Gasterosteus aculeatus SERPIN domain-containing protein (G3PD63)

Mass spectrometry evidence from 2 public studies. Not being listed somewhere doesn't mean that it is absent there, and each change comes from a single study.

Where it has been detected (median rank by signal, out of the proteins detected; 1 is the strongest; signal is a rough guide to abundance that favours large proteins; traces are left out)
body cavity fluid (Gasterosteus aculeatus with Schistocephalus solidus): no. 18 of 180 (1 study)
body cavity fluid: no. 20 of 150 (1 study)
gill: no. 430 of 1200 (1 study)